**Oryza sativa LOC_Os10g11260 Os10g0190000 protein**

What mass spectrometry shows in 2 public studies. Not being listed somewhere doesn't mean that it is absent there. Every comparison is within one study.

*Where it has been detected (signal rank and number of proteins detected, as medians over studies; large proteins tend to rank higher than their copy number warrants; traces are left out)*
leaf (Oryza sativa with Magnaporthe oryzae) [rank 610 of 2300 (1 study)]
shoot (Oryza sativa with Rhizoctonia solani) [rank 1800 of 4300 (1 study)]
shoot [rank 2000 of 4300 (1 study)]